Lysosome-associated membrane glycoprotein 5 (Lamp5), Rattus norvegicus

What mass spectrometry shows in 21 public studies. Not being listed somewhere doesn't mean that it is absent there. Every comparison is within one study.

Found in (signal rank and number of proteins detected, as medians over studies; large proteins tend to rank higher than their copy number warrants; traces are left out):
- spinal cord — #860 of 5500 (4 studies, 310 to 1800)
- spinal dorsal horn — #680 of 1700 (1 study)
- hippocampus — #2600 of 6800 (4 studies, 1700 to 4900)
- lateral septum — #2000 of 3800 (1 study)
- brain — #1900 of 3200 (4 studies, 720 to 2300)
- medial amygdala — #2300 of 4500 (1 study)
- frontal cortex — #2800 of 5800 (2 studies, 2300 to 3400)
- medial prefrontal cortex — #3000 of 4500 (1 study)

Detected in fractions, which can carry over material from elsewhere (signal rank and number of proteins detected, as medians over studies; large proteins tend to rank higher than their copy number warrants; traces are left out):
- brain, synaptic vesicles — #140 of 2300 (2 studies, 140 to 150)
- cortical neurons, cell surface — #240 of 830 (1 study)